Uncharacterized protein (PF3D7_1128000.2), Plasmodium falciparum

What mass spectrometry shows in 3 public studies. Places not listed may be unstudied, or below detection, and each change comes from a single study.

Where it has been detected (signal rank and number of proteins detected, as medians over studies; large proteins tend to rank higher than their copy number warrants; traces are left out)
  asexual blood stage (Plasmodium falciparum with Homo sapiens) [rank 800 of 5900 (1 study)]
  gametocytes [rank 1400 of 4300 (1 study)]

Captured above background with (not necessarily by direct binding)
  PfSAMS-GFP-BirA pull-down vs wild-type NF54 control pull-down [streptavidin pull-downs from schizont-stage Plasmodium falciparum NF54 parasites cultured in human erythrocytes]: quantified only in PfSAMS BioID (n=3)